KPNA2 Importin subunit alpha, Gallus gallus

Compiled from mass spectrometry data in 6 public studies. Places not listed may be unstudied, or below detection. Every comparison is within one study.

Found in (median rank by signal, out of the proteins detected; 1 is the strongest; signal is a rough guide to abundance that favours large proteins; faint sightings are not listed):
  midbrain — rank 540 of 5800 (1 study)
  DT40 cells — rank 530 of 5100 (2 studies, 48 to 1000)
  chondrogenic micromass culture — rank 900 of 5900 (1 study)
  bursa of Fabricius (Gallus gallus with Reticuloendotheliosis virus) — rank 1200 of 5600 (1 study)

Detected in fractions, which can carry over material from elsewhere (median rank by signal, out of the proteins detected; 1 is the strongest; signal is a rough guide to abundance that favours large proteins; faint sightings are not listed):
  DT40 cells, chromatin — rank 220 of 4200 (1 study)

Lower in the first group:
  day 6 vs day 1 of chondrogenic culture [chondrogenic micromass cultures from chicken embryonic limb bud chondroprogenitor cells]: 7.8x (n=3)

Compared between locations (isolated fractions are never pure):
  migrasomes (trypsin) vs cell body [Gallus gallus embryo cells]: 1.5x higher (n=2)